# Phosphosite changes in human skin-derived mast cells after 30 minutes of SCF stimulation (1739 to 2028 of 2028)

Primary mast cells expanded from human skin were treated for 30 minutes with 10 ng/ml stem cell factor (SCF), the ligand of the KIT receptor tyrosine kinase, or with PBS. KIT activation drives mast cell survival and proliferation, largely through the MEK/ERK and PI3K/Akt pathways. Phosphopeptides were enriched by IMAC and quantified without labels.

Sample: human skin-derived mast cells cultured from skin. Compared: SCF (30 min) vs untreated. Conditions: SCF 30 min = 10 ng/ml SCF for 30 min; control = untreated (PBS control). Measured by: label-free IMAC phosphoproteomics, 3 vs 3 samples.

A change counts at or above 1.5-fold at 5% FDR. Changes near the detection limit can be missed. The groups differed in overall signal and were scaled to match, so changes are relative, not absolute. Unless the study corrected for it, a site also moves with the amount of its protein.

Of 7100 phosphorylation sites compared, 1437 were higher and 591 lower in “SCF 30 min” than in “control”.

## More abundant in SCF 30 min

| gene | residue | accession | name | factor | consistent replicates |
| --- | --- | --- | --- | --- | --- |
| SIGIRR | S383 | Q6IA17 | Single Ig IL-1-related receptor | 2.3x | 3/3 |
| TAL1 | S122 | P17542 | T-cell acute lymphocytic leukemia protein 1 | 2.3x | 3/3 |
| AKAP12 | S612 | Q02952 | A-kinase anchor protein 12 | 2.3x | 3/3 |
| EEF2K | S18 | O00418 | Eukaryotic elongation factor 2 kinase | 2.3x | 3/3 |
| TANC1 | S1855 | Q9C0D5 | Protein TANC1 | 2.3x | 2/2 |
| ATXN2L | S449 | Q8WWM7 | Ataxin-2-like protein | 2.3x | 3/3 |
| HS1BP3 | S3 | Q53T59 | HCLS1-binding protein 3 | 2.3x | 3/3 |
| F11R | S284 | Q9Y624 | Junctional adhesion molecule A | 2.3x | 3/3 |
| SPN | S291 | P16150 | Leukosialin | 2.3x | 2/2 |
| TESPA1 | S311 | A2RU30 | Protein TESPA1 | 2.3x | 3/3 |
| U2SURP | S946 and/or S948 | O15042 | U2 snRNP-associated SURP motif-containing protein | 2.3x | 3/3 |
| TCF20 | S1322 | Q9UGU0 | Transcription factor 20 | 2.2x | 3/3 |
| STK26 | S4 | Q9P289 | Serine/threonine-protein kinase 26 | 2.2x | 3/3 |
| MGA | S924 | Q8IWI9 | MAX gene-associated protein | 2.2x | 3/3 |
| STRN3 | S229 | Q13033 | Striatin-3 | 2.2x | 3/3 |
| CDK16 | S110 | Q00536 | Cyclin-dependent kinase 16 | 2.2x | 3/3 |
| HDGFL2 | S664 | Q7Z4V5 | Hepatoma-derived growth factor-related protein 2 | 2.2x | 3/3 |
| BET1 | S50 | O15155 | BET1 homolog | 2.2x | 3/3 |
| EPB41L1 | S378 | Q9H4G0 | Band 4.1-like protein 1 | 2.2x | 3/3 |
| SEC16A | S2083 | O15027 | Protein transport protein Sec16A | 2.2x | 3/3 |
| CHAMP1 | S436 | Q96JM3 | Chromosome alignment-maintaining phosphoprotein 1 | 2.2x | 3/3 |
| TAF4 | S543 | O00268 | Transcription initiation factor TFIID subunit 4 | 2.2x | 3/3 |
| ATP11B | S1154 | Q9Y2G3 | Phospholipid-transporting ATPase IF | 2.2x | 3/3 |
| AFMID | S46 | Q63HM1 | Kynurenine formamidase | 2.2x | 3/3 |
| FCHO1 | S585 | O14526 | F-BAR domain only protein 1 | 2.2x | 3/3 |
| ZC3H14 | S343 | Q6PJT7 | Zinc finger CCCH domain-containing protein 14 | 2.2x | 3/3 |
| METTL3 | S43 | Q86U44 | N(6)-adenosine-methyltransferase catalytic subunit METTL3 | 2.2x | 2/2 |
| PHF2 | S905 | O75151 | Lysine-specific demethylase PHF2 | 2.2x | 3/3 |
| IRF2BP2 | S455 | Q7Z5L9 | Interferon regulatory factor 2-binding protein 2 | 2.2x | 3/3 |
| ITPRID2 | S1161 | P28290 | Protein ITPRID2 | 2.2x | 3/3 |
| LMO7 | S116 | Q8WWI1 | LIM domain only protein 7 | 2.2x | 3/3 |
| CAPNS1 | S6 | P04632 | Calpain small subunit 1 | 2.2x | 3/3 |
| TBC1D4 | S588 | O60343 | TBC1 domain family member 4 | 2.2x | 3/3 |
| TRIM47 | S588 | Q96LD4 | E3 ubiquitin-protein ligase TRIM47 | 2.2x | 3/3 |
| ATXN2L | S594 | Q8WWM7 | Ataxin-2-like protein | 2.2x | 3/3 |
| SON | S1697 | P18583 | Protein SON | 2.2x | 3/3 |
| CENPB | S156 | P07199 | Major centromere autoantigen B | 2.2x | 3/3 |
| TRAF1 | S66 | Q13077 | TNF receptor-associated factor 1 | 2.2x | 3/3 |
| FGD3 | S547 | Q5JSP0 | FYVE, RhoGEF and PH domain-containing protein 3 | 2.2x | 3/3 |
| DAPK2 | S299 | Q9UIK4 | Death-associated protein kinase 2 | 2.2x | 3/3 |
| HTT | S432 | P42858 | Huntingtin | 2.2x | 3/3 |
| ERBIN | S1179 | Q96RT1 | Erbin | 2.2x | 2/2 |
| CFL2 | S24 and/or T25 | Q9Y281 | Cofilin-2 | 2.1x | 3/3 |
| TBC1D4 | S341 | O60343 | TBC1 domain family member 4 | 2.1x | 3/3 |
| CAPG | T212 | P40121 | Macrophage-capping protein | 2.1x | 3/3 |
| RBL2 | S1068 | Q08999 | Retinoblastoma-like protein 2 | 2.1x | 3/3 |
| MAP4K5 | S335 | Q9Y4K4 | Mitogen-activated protein kinase kinase kinase kinase 5 | 2.1x | 3/3 |
| PHF8 | S880 | Q9UPP1 | Histone lysine demethylase PHF8 | 2.1x | 3/3 |
| MAP1A | S2235 | P78559 | Microtubule-associated protein 1A | 2.1x | 3/3 |
| RNF34 | S254 | Q969K3 | E3 ubiquitin-protein ligase RNF34 | 2.1x | 3/3 |
| ATF2 | S112 | P15336 | Cyclic AMP-dependent transcription factor ATF-2 | 2.1x | 3/3 |
| AHNAK | S5400 | Q09666 | Neuroblast differentiation-associated protein AHNAK | 2.1x | 3/3 |
| CHAMP1 | S308 | Q96JM3 | Chromosome alignment-maintaining phosphoprotein 1 | 2.1x | 3/3 |
| MYCBP2 | S2871 | O75592 | E3 ubiquitin-protein ligase MYCBP2 | 2.1x | 3/3 |
| TBC1D14 | S295 | Q9P2M4 | TBC1 domain family member 14 | 2.1x | 3/3 |
| UBR5 | S1549 | O95071 | E3 ubiquitin-protein ligase UBR5 | 2.1x | 3/3 |
| SF1 | S80 | Q15637 | Splicing factor 1 | 2.1x | 3/3 |
| PI4K2A | S462 | Q9BTU6 | Phosphatidylinositol 4-kinase type 2-alpha | 2.1x | 3/3 |
| PABPN1 | S19 | Q86U42 | Polyadenylate-binding protein 2 | 2.1x | 3/3 |
| MFF | T115 | Q9GZY8 | Mitochondrial fission factor | 2.1x | 3/3 |
| RNF25 | S450 | Q96BH1 | E3 ubiquitin-protein ligase RNF25 | 2.1x | 3/3 |
| PDLIM5 | S360 | Q96HC4 | PDZ and LIM domain protein 5 | 2.1x | 3/3 |
| LENG8 | S351 | Q96PV6 | Leukocyte receptor cluster member 8 | 2.1x | 3/3 |
| NBEAL2 | S39 | Q6ZNJ1 | Neurobeachin-like protein 2 | 2.1x | 3/3 |
| IRF2BPL | S657 | Q9H1B7 | Probable E3 ubiquitin-protein ligase IRF2BPL | 2.1x | 3/3 |
| F2RL3 | S382 | Q96RI0 | Proteinase-activated receptor 4 | 2.1x | 2/2 |
| RASAL3 | S841 | Q86YV0 | RAS protein activator like-3 | 2.1x | 3/3 |
| WAS | S221 | P42768 | Actin nucleation-promoting factor WAS | 2.1x | 3/3 |
| ABL1 | S718 | P00519 | Tyrosine-protein kinase ABL1 | 2.1x | 2/2 |
| BTK | S309 | Q06187 | Tyrosine-protein kinase BTK | 2.1x | 3/3 |
| RAP1GAP2 | S9 | Q684P5 | Rap1 GTPase-activating protein 2 | 2.1x | 3/3 |
| GNL3L | S465 | Q9NVN8 | Guanine nucleotide-binding protein-like 3-like protein | 2.1x | 3/3 |
| SLC2A6 | S23 | Q9UGQ3 | Solute carrier family 2, facilitated glucose transporter member 6 | 2.1x | 3/3 |
| ESYT2 | S743 | A0FGR8 | Extended synaptotagmin-2 | 2.1x | 3/3 |
| JPT1 | S87 | Q9UK76 | Jupiter microtubule associated homolog 1 | 2.1x | 3/3 |
| NUP155 | S992 | O75694 | Nuclear pore complex protein Nup155 | 2.1x | 3/3 |
| RALBP1 | S461 | Q15311 | RalA-binding protein 1 | 2.1x | 2/2 |
| EFHD2 | S74 | Q96C19 | EF-hand domain-containing protein D2 | 2.1x | 3/3 |
| TLN1 | T144 | Q9Y490 | Talin-1 | 2.1x | 3/3 |
| SIGLEC7 | S441 | Q9Y286 | Sialic acid-binding Ig-like lectin 7 | 2x | 3/3 |
| PFKFB2 | S493 | O60825 | 6-phosphofructo-2-kinase/fructose-2,6-bisphosphatase 2 | 2x | 3/3 |
| PBRM1 | S636 | Q86U86 | Protein polybromo-1 | 2x | 3/3 |
| RPRD2 | S665 | Q5VT52 | Regulation of nuclear pre-mRNA domain-containing protein 2 | 2x | 3/3 |
| GAB3 | S371 | Q8WWW8 | GRB2-associated-binding protein 3 | 2x | 3/3 |
| RBM14 | S618 | Q96PK6 | RNA-binding protein 14 | 2x | 3/3 |
| ARHGEF2 | S645 | Q92974 | Rho guanine nucleotide exchange factor 2 | 2x | 2/2 |
| AHNAK | T4100 | Q09666 | Neuroblast differentiation-associated protein AHNAK | 2x | 3/3 |
| KIT | Y936 | P10721 | Mast/stem cell growth factor receptor Kit | 2x | 3/3 |
| NDEL1 | S194 and/or S198 | Q9GZM8 | Nuclear distribution protein nudE-like 1 | 2x | 3/3 |
| AHNAK | S5589 | Q09666 | Neuroblast differentiation-associated protein AHNAK | 2x | 3/3 |
| AHNAK | S5641 | Q09666 | Neuroblast differentiation-associated protein AHNAK | 2x | 3/3 |
| CHAMP1 | S405 | Q96JM3 | Chromosome alignment-maintaining phosphoprotein 1 | 2x | 3/3 |
| DNAJC9 | S109 | Q8WXX5 | DnaJ homolog subfamily C member 9 | 2x | 3/3 |
| NFIC | S323 | P08651 | Nuclear factor 1 C-type | 2x | 2/2 |
| RAB44 | T434 | Q7Z6P3 | Ras-related protein Rab-44 | 2x | 3/3 |
| SPHK2 | S387 | Q9NRA0 | Sphingosine kinase 2 | 2x | 2/2 |
| SLC4A2 | S243 | P04920 | Anion exchange protein 2 | 2x | 2/2 |
| RAB44 | S339 | Q7Z6P3 | Ras-related protein Rab-44 | 2x | 3/3 |
| MICAL3 | S1152 | Q7RTP6 | [F-actin]-monooxygenase MICAL3 | 2x | 3/3 |
| LNPK | S321 | Q9C0E8 | Endoplasmic reticulum junction formation protein lunapark | 2x | 3/3 |
| CIC | S1340 | Q96RK0 | Protein capicua homolog | 2x | 3/3 |
| RABGAP1L | S119 | A0A0C4DG54 | Rab GTPase-activating protein 1-like | 2x | 3/3 |
| MAVS | S152 | Q7Z434 | Mitochondrial antiviral-signaling protein | 2x | 3/3 |
| NBN | S432 | O60934 | Nibrin | 2x | 3/3 |
| TRPV2 | S3 | Q9Y5S1 | Transient receptor potential cation channel subfamily V member 2 | 2x | 3/3 |
| TRAF4 | S426 | Q9BUZ4 | TNF receptor-associated factor 4 | 2x | 3/3 |
| ADD3 | S42 | Q9UEY8 | Gamma-adducin | 2x | 3/3 |
| ATF7IP | S559 | Q6VMQ6 | Activating transcription factor 7-interacting protein 1 | 2x | 2/2 |
| MTA1 | S522 | Q13330 | Metastasis-associated protein MTA1 | 2x | 2/2 |
| PIK3R1 | Y580 | P27986 | Phosphatidylinositol 3-kinase regulatory subunit alpha | 2x | 3/3 |
| DOCK7 | S1306 | Q96N67 | Dedicator of cytokinesis protein 7 | 2x | 3/3 |
| IQGAP1 | S2 | P46940 | Ras GTPase-activating-like protein IQGAP1 | 2x | 3/3 |
| PKDREJ | Y862 | Q9NTG1 | Polycystin family receptor for egg jelly | 2x | 2/2 |
| RABEP2 | S204 | Q9H5N1 | Rabaptin, RAB GTPase binding effector protein 2 | 2x | 3/3 |
| PKN2 | S583 | Q16513 | Serine/threonine-protein kinase N2 | 2x | 3/3 |
| LBR | S99 | Q14739 | Lamin-B receptor | 2x | 3/3 |
| HDAC4 | S565 | P56524 | Histone deacetylase 4 | 2x | 3/3 |
| PRRC2C | T1965 | Q9Y520 | Protein PRRC2C | 2x | 3/3 |
| FCHO2 | T453 | Q0JRZ9 | F-BAR domain only protein 2 | 2x | 3/3 |
| LAMTOR1 | S27 | Q6IAA8 | Ragulator complex protein LAMTOR1 | 2x | 3/3 |
| CAVIN1 | S167 | Q6NZI2 | Caveolae-associated protein 1 | 2x | 3/3 |
| ATP10D | S613 | Q9P241 | Phospholipid-transporting ATPase VD | 2x | 3/3 |
| LARP4B | S498 | Q92615 | La-related protein 4B | 2x | 3/3 |
| RANBP2 | S955 | P49792 | E3 SUMO-protein ligase RanBP2 | 2x | 3/3 |
| ACTB/ACTG1/ACTC1/… | S33 | P60709 | Actin, cytoplasmic 1 | 2x | 3/3 |
| LYST | S2264 | Q99698 | Lysosomal-trafficking regulator | 1.9x | 3/3 |
| PDCD4 | S313 | Q53EL6 | Programmed cell death protein 4 | 1.9x | 3/3 |
| RAB44 | S509 | Q7Z6P3 | Ras-related protein Rab-44 | 1.9x | 3/3 |
| AHNAK | S41 | Q09666 | Neuroblast differentiation-associated protein AHNAK | 1.9x | 3/3 |
| GPATCH8 | S1009 | Q9UKJ3 | G patch domain-containing protein 8 | 1.9x | 3/3 |
| UBR1 | T21 | Q8IWV7 | E3 ubiquitin-protein ligase UBR1 | 1.9x | 3/3 |
| BACC1 | S110 | Q8IXM2 | BPTF-associated chromatin complex component 1 | 1.9x | 3/3 |
| KMT2B | S2348 | Q9UMN6 | Histone-lysine N-methyltransferase 2B | 1.9x | 3/3 |
| ZYX | S281 | Q15942 | Zyxin | 1.9x | 3/3 |
| OSBPL5 | Y106 | Q9H0X9 | Oxysterol-binding protein-related protein 5 | 1.9x | 3/3 |
| SRRM2 | S456 | Q9UQ35 | Serine/arginine repetitive matrix protein 2 | 1.9x | 3/3 |
| SHKBP1 | T696 | Q8TBC3 | SH3KBP1-binding protein 1 | 1.9x | 3/3 |
| RPS6KA5 | S628 | O75582 | Ribosomal protein S6 kinase alpha-5 | 1.9x | 2/2 |
| C16orf54 | T71 | Q6UWD8 | Transmembrane protein C16orf54 | 1.9x | 3/3 |
| BCL9L | S25 | Q86UU0 | B-cell CLL/lymphoma 9-like protein | 1.9x | 3/3 |
| EVI2B | S268 | P34910 | Protein EVI2B | 1.9x | 3/3 |
| CASS4 | S305 | Q9NQ75 | Cas scaffolding protein family member 4 | 1.9x | 3/3 |
| STING1 | S345 | Q86WV6 | Stimulator of interferon genes protein | 1.9x | 3/3 |
| RING1 | S248 | Q06587 | E3 ubiquitin-protein ligase RING1 | 1.9x | 3/3 |
| MECP2 | S423 | P51608 | Methyl-CpG-binding protein 2 | 1.9x | 3/3 |
| AHCTF1 | S1925 | Q8WYP5 | Protein ELYS | 1.9x | 3/3 |
| HIRIP3 | S370 | Q9BW71 | HIRA-interacting protein 3 | 1.9x | 3/3 |
| CD2AP | S582 | Q9Y5K6 | CD2-associated protein | 1.9x | 3/3 |
| CAPZB | S2 | P47756 | F-actin-capping protein subunit beta | 1.9x | 3/3 |
| SETX | T2474 | Q7Z333 | Probable helicase senataxin | 1.9x | 3/3 |
| SYNJ1 | S1565 | O43426 | Synaptojanin-1 | 1.9x | 3/3 |
| TARBP2 | S152 | Q15633 | RISC-loading complex subunit TARBP2 | 1.9x | 3/3 |
| PDLIM5 | S313 | Q96HC4 | PDZ and LIM domain protein 5 | 1.9x | 3/3 |
| EIF2S2 | S13 | P20042 | Eukaryotic translation initiation factor 2 subunit 2 | 1.9x | 3/3 |
| ZNF592 | S334 | Q92610 | Zinc finger protein 592 | 1.9x | 3/3 |
| NHSL3 | S409 | Q9P206 | NHS-like protein 3 | 1.9x | 2/2 |
| SIGLEC9 | Y456 | Q9Y336 | Sialic acid-binding Ig-like lectin 9 | 1.9x | 3/3 |
| RB1CC1 | S653 | Q8TDY2 | RB1-inducible coiled-coil protein 1 | 1.9x | 3/3 |
| MYO9B | S1267 | Q13459 | Unconventional myosin-IXb | 1.9x | 3/3 |
| C3AR1 | S470 | Q16581 | C3a anaphylatoxin chemotactic receptor | 1.9x | 3/3 |
| WNK1 | S167 | Q9H4A3 | Serine/threonine-protein kinase WNK1 | 1.9x | 2/2 |
| GRK2 | S670 | P25098 | Beta-adrenergic receptor kinase 1 | 1.9x | 3/3 |
| ENSA | S109 | O43768 | Alpha-endosulfine | 1.8x | 3/3 |
| PI4KA | S260 | P42356 | Phosphatidylinositol 4-kinase alpha | 1.8x | 3/3 |
| PRRC2C | S2105 | Q9Y520 | Protein PRRC2C | 1.8x | 3/3 |
| GORASP2 | S451 | Q9H8Y8 | Golgi reassembly-stacking protein 2 | 1.8x | 2/2 |
| NSF | S207 | P46459 | Vesicle-fusing ATPase | 1.8x | 3/3 |
| RPTOR | S863 | Q8N122 | Regulatory-associated protein of mTOR | 1.8x | 3/3 |
| RING1 | S38 | Q06587 | E3 ubiquitin-protein ligase RING1 | 1.8x | 3/3 |
| ANKRD11 | S1792 | Q6UB99 | Ankyrin repeat domain-containing protein 11 | 1.8x | 3/3 |
| MCRS1 | S108 | Q96EZ8 | Microspherule protein 1 | 1.8x | 3/3 |
| RHEX | Y141 | Q6ZWK4 | Regulator of hemoglobinization and erythroid cell expansion protein | 1.8x | 3/3 |
| HSPB1 | S82 | P04792 | Heat shock protein beta-1 | 1.8x | 3/3 |
| BAZ2A | S1397 | Q9UIF9 | Bromodomain adjacent to zinc finger domain protein 2A | 1.8x | 3/3 |
| EPB41L1 | S437 | Q9H4G0 | Band 4.1-like protein 1 | 1.8x | 3/3 |
| MED14 | S617 | O60244 | Mediator of RNA polymerase II transcription subunit 14 | 1.8x | 3/3 |
| SEPTIN9 | S160 | Q9UHD8 | Septin-9 | 1.8x | 2/2 |
| PXN | S85 | P49023 | Paxillin | 1.8x | 3/3 |
| HAVCR2 | S238 | Q8TDQ0 | Hepatitis A virus cellular receptor 2 | 1.8x | 3/3 |
| PAG1 | S298 | Q9NWQ8 | Phosphoprotein associated with glycosphingolipid-enriched microdomains 1 | 1.8x | 3/3 |
| SCAMP3 | S32 | O14828 | Secretory carrier-associated membrane protein 3 | 1.8x | 3/3 |
| SUPT7L | S108 | O94864 | STAGA complex 65 subunit gamma | 1.8x | 3/3 |
| RERE | S1266 | Q9P2R6 | Arginine-glutamic acid dipeptide repeats protein | 1.8x | 2/2 |
| VAPB | S158 | O95292 | Vesicle-associated membrane protein-associated protein B/C | 1.8x | 3/3 |
| NUMA1 | T2000 | Q14980 | Nuclear mitotic apparatus protein 1 | 1.8x | 3/3 |
| TUBA4A | S158 | P68366 | Tubulin alpha 4a | 1.8x | 3/3 |
| HCLS1 | T308 | P14317 | Hematopoietic lineage cell-specific protein | 1.8x | 3/3 |
| PHF12 | T586 | Q96QT6 | PHD finger protein 12 | 1.8x | 3/3 |
| NBEAL2 | S2739 | Q6ZNJ1 | Neurobeachin-like protein 2 | 1.8x | 2/2 |
| TCOF1 | S1350 | Q13428 | Treacle protein | 1.8x | 3/3 |
| SRRM2 | S2382 | Q9UQ35 | Serine/arginine repetitive matrix protein 2 | 1.8x | 3/3 |
| SERINC1 | S361 | Q9NRX5 | Serine incorporator 1 | 1.8x | 2/2 |
| WDR44 | S262 | Q5JSH3 | WD repeat-containing protein 44 | 1.8x | 3/3 |
| BIN2 | S437 | A0A0A0MT10 | Bridging integrator 2 | 1.8x | 3/3 |
| SRRM2 | S1188 | Q9UQ35 | Serine/arginine repetitive matrix protein 2 | 1.8x | 2/2 |
| ESYT1 | S1067 | Q9BSJ8 | Extended synaptotagmin-1 | 1.8x | 2/2 |
| CHAMP1 | S108 | Q96JM3 | Chromosome alignment-maintaining phosphoprotein 1 | 1.8x | 3/3 |
| CCNYL1/CCNY | S88 | Q8N7R7 | Cyclin-Y-like protein 1 | 1.8x | 3/3 |
| PLEC | S4386 | Q15149 | Plectin | 1.8x | 3/3 |
| LAX1 | S118 | Q8IWV1 | Lymphocyte transmembrane adapter 1 | 1.8x | 3/3 |
| DCAF12 | S15 | Q5T6F0 | DDB1- and CUL4-associated factor 12 | 1.8x | 3/3 |
| SEC23IP | S926 | Q9Y6Y8 | SEC23-interacting protein | 1.8x | 2/2 |
| MAP3K2 | S331 | Q9Y2U5 | Mitogen-activated protein kinase kinase kinase 2 | 1.8x | 3/3 |
| VAMP8 | S55 | Q9BV40 | Vesicle-associated membrane protein 8 | 1.8x | 3/3 |
| RAB44 | S569 | Q7Z6P3 | Ras-related protein Rab-44 | 1.8x | 3/3 |
| PSEN2 | S22 | P49810 | Presenilin | 1.8x | 3/3 |
| DCAF5 | S648 | Q96JK2 | DDB1- and CUL4-associated factor 5 | 1.8x | 3/3 |
| YTHDC1 | S308 | Q96MU7 | YTH domain-containing protein 1 | 1.8x | 3/3 |
| TMBIM1 | S83 | Q969X1 | Protein lifeguard 3 | 1.8x | 3/3 |
| ATG9A | S761 | Q7Z3C6 | Autophagy-related protein 9A | 1.8x | 3/3 |
| RFX7 | T988 | Q2KHR2 | DNA-binding protein RFX7 | 1.8x | 3/3 |
| TRUB1 | S11 | Q8WWH5 | Pseudouridylate synthase TRUB1 | 1.8x | 3/3 |
| LAT2 | S167 | Q9GZY6 | Linker for activation of T-cells family member 2 | 1.8x | 3/3 |
| ADGRE5 | S831 | P48960 | Adhesion G protein-coupled receptor E5 | 1.8x | 3/3 |
| NCOA3 | S694 | Q9Y6Q9 | Nuclear receptor coactivator 3 | 1.8x | 3/3 |
| RHEX | S49 | Q6ZWK4 | Regulator of hemoglobinization and erythroid cell expansion protein | 1.8x | 3/3 |
| STXBP5 | S902 | Q5T5C0 | Syntaxin-binding protein 5 | 1.8x | 3/3 |
| CD44 | S686 | P16070 | CD44 antigen | 1.8x | 3/3 |
| PPP1R3D | S46 | O95685 | Protein phosphatase 1 regulatory subunit 3D | 1.8x | 2/2 |
| PAK1 | S144 | Q13153 | Serine/threonine-protein kinase PAK 1 | 1.8x | 3/3 |
| CBX6 | S301 | O95503 | Chromobox protein homolog 6 | 1.7x | 3/3 |
| ACSL4 | S674 | O60488 | Long-chain-fatty-acid--CoA ligase 4 | 1.7x | 3/3 |
| WIPF1 | S340 | O43516 | WAS/WASL-interacting protein family member 1 | 1.7x | 3/3 |
| BORCS6 | S93 | Q96GS4 | BLOC-1-related complex subunit 6 | 1.7x | 3/3 |
| SF3B1 | S129 | O75533 | Splicing factor 3B subunit 1 | 1.7x | 3/3 |
| HERC1 | S2720 | Q15751 | Probable E3 ubiquitin-protein ligase HERC1 | 1.7x | 3/3 |
| COPB2 | S859 | P35606 | Coatomer subunit beta' | 1.7x | 3/3 |
| ZC3H18 | S6 | Q86VM9 | Zinc finger CCCH domain-containing protein 18 | 1.7x | 3/3 |
| DHCR7 | S14 | Q9UBM7 | 7-dehydrocholesterol reductase | 1.7x | 3/3 |
| SERBP1 | S221 | Q8NC51 | SERPINE1 mRNA-binding protein 1 | 1.7x | 3/3 |
| DMD | S3623 | P11532 | Dystrophin | 1.7x | 3/3 |
| PPP4R2 | S159 | Q9NY27 | Serine/threonine-protein phosphatase 4 regulatory subunit 2 | 1.7x | 3/3 |
| CIC | S1082 | Q96RK0 | Protein capicua homolog | 1.7x | 3/3 |
| SF3B1 | T426 | O75533 | Splicing factor 3B subunit 1 | 1.7x | 3/3 |
| TNIK | S570 | Q9UKE5 | TRAF2 and NCK-interacting protein kinase | 1.7x | 3/3 |
| TBC1D4 | S787 | O60343 | TBC1 domain family member 4 | 1.7x | 2/2 |
| RRP1B | S732 | Q14684 | Ribosomal RNA processing protein 1 homolog B | 1.7x | 3/3 |
| HNRNPH2 | S104 | P55795 | Heterogeneous nuclear ribonucleoprotein H2 | 1.7x | 3/3 |
| MAP2K2 | S23 | P36507 | Dual specificity mitogen-activated protein kinase kinase 2 | 1.7x | 3/3 |
| PTK2B | S375 | Q14289 | Protein-tyrosine kinase 2-beta | 1.7x | 3/3 |
| BIN2 | S266 | A0A0A0MT10 | Bridging integrator 2 | 1.7x | 3/3 |
| KHSRP | S125 | Q92945 | Far upstream element-binding protein 2 | 1.7x | 3/3 |
| PPP1R18 | S195 | Q6NYC8 | Phostensin | 1.7x | 3/3 |
| JPT1 | S80 | Q9UK76 | Jupiter microtubule associated homolog 1 | 1.7x | 3/3 |
| RB1 | T373 | P06400 | Retinoblastoma-associated protein | 1.7x | 3/3 |
| SRSF5 | S229 | Q13243 | Serine/arginine-rich splicing factor 5 | 1.7x | 3/3 |
| ROCK1 | S533 | Q13464 | Rho-associated protein kinase 1 | 1.7x | 3/3 |
| RBM15B | S267 | Q8NDT2 | Putative RNA-binding protein 15B | 1.7x | 3/3 |
| MAP2 | T1656 | P11137 | Microtubule-associated protein 2 | 1.7x | 3/3 |
| PANK2 | S189 | Q9BZ23 | Pantothenate kinase 2, mitochondrial | 1.7x | 3/3 |
| CTTN | T401 | Q14247 | Src substrate cortactin | 1.7x | 3/3 |
| TMEM41B | S10 | Q5BJD5 | Transmembrane protein 41B | 1.6x | 3/3 |
| MTCL1 | S776 | Q9Y4B5 | Microtubule cross-linking factor 1 | 1.6x | 3/3 |
| CIC | S664 | Q96RK0 | Protein capicua homolog | 1.6x | 3/3 |
| TRIO | S1724 | O75962 | Triple functional domain protein | 1.6x | 3/3 |
| AMPD2 | S46 | Q01433 | AMP deaminase 2 | 1.6x | 3/3 |
| ANKRD13D | T556 | Q6ZTN6 | Ankyrin repeat domain-containing protein 13D | 1.6x | 3/3 |
| AKAP5 | S81 | P24588 | A-kinase anchor protein 5 | 1.6x | 3/3 |
| PQLC1 | S110 | K7ERV4 | PQ-loop repeat-containing protein 1 | 1.6x | 3/3 |
| ARHGEF6 | S225 | Q15052 | Rho guanine nucleotide exchange factor 6 | 1.6x | 3/3 |
| ZEB2 | S647 | O60315 | Zinc finger E-box-binding homeobox 2 | 1.6x | 3/3 |
| FCER1G | T75 | P30273 | High affinity immunoglobulin epsilon receptor subunit gamma | 1.6x | 3/3 |
| MLPH | S510 | Q9BV36 | Melanophilin | 1.6x | 3/3 |
| MAP4K4 | S900 | O95819 | Mitogen-activated protein kinase kinase kinase kinase 4 | 1.6x | 3/3 |
| TDRD7 | S319 | Q8NHU6 | Tudor domain-containing protein 7 | 1.6x | 3/3 |
| NHSL3 | S342 | Q9P206 | NHS-like protein 3 | 1.6x | 3/3 |
| AHNAK2 | S1172 | Q8IVF2 | Protein AHNAK2 | 1.6x | 3/3 |
| MCTP2 | S11 | Q6DN12 | Multiple C2 and transmembrane domain-containing protein 2 | 1.6x | 3/3 |
| IQGAP2 | S396 | Q13576 | Ras GTPase-activating-like protein IQGAP2 | 1.6x | 3/3 |
| INPP5D | T963 | Q92835 | Phosphatidylinositol 3,4,5-trisphosphate 5-phosphatase 1 | 1.6x | 3/3 |
| PI4K2A | S51 | Q9BTU6 | Phosphatidylinositol 4-kinase type 2-alpha | 1.6x | 3/3 |
| CD44 | S697 | P16070 | CD44 antigen | 1.6x | 3/3 |
| RAB44 | S131 | Q7Z6P3 | Ras-related protein Rab-44 | 1.6x | 3/3 |
| TUBA3C/TUBA1B/TUBA4A/… | S158 | P0DPH7 | Tubulin alpha-3C chain | 1.6x | 3/3 |
| DNAJC8 | S35 | O75937 | DnaJ homolog subfamily C member 8 | 1.6x | 3/3 |
| NUP98 | S1028 | P52948 | Nuclear pore complex protein Nup98-Nup96 | 1.6x | 3/3 |
| INPP5D | S243 | Q92835 | Phosphatidylinositol 3,4,5-trisphosphate 5-phosphatase 1 | 1.6x | 3/3 |
| SNX17 | S440 | Q15036 | Sorting nexin-17 | 1.6x | 2/2 |
| RBM8A | S42 | Q9Y5S9 | RNA-binding protein 8A | 1.5x | 3/3 |
| ZC3H11B/ZC3H11A | S759 | A0A1B0GTU1 | Zinc finger CCCH domain-containing protein 11B | 1.5x | 3/3 |
| VIM | S205 | P08670 | Vimentin | 1.5x | 3/3 |
| MAP7D1 | S460 | Q3KQU3 | MAP7 domain-containing protein 1 | 1.5x | 3/3 |
| IQGAP2 | S16 | Q13576 | Ras GTPase-activating-like protein IQGAP2 | 1.5x | 3/3 |
| ZC3HAV1 | T273 | Q7Z2W4 | Zinc finger CCCH-type antiviral protein 1 | 1.5x | 3/3 |
| TMC8 | S658 | Q8IU68 | Transmembrane channel-like protein 8 | 1.5x | 3/3 |
| NUFIP2 | S572 | Q7Z417 | FMR1-interacting protein NUFIP2 | 1.5x | 3/3 |
| NCL | S67 | P19338 | Nucleolin | 1.5x | 3/3 |
| WDR44 | S96 | Q5JSH3 | WD repeat-containing protein 44 | 1.5x | 3/3 |
| ZMYM2 | S838 | Q9UBW7 | Zinc finger MYM-type protein 2 | 1.5x | 3/3 |
| NDRG2 | T330 | Q9UN36 | Protein NDRG2 | 1.5x | 3/3 |